# NUO4, Uncharacterized protein in Candida albicans [Q5A785]

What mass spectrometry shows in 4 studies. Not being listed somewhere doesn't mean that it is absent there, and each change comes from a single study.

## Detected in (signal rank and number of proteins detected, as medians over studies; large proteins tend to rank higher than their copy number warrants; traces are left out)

bone marrow-derived macrophages (Mus musculus with Candida albicans)	#1800 of 9300 (1 study)
cultured cells	#1300 of 3800 (2 studies, 1100 to 1400)

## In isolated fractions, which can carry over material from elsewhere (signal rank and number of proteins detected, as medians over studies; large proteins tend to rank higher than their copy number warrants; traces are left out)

cultured cells, mitochondria	#400 of 2000 (1 study)